yuri Yuri gagarin, isoform B in Drosophila melanogaster

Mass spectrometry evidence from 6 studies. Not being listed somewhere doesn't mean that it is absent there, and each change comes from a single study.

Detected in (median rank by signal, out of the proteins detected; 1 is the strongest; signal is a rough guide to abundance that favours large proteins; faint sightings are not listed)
prepupa [no. 1200 of 6900 (1 study)]
testis [no. 2000 of 5700 (1 study)]
larva [no. 2400 of 5100 (2 studies, 1300 to 3500)]

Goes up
whole third instar Drosophila melanogaster larvae | heterozygous dilp1 mutation vs mtDNA mutator alone | 1.8-fold (n=4)

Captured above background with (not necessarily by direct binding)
oligo-dT polyA+ RNA pull-downs from Drosophila S2 cells | formaldehyde crosslinked vs non-crosslinked | 6.6-fold (n=3)
anti-GFP pull-downs from Drosophila S2 cells vs anti-GFP pull-downs from Drosophila S2 cells expressing GFP | detour:GFP pull-down vs GFP alone | quantified only in detour:GFP (n=3)

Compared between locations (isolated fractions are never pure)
Drosophila melanogaster | jump muscle vs flight muscle | 2.8-fold higher (n=2)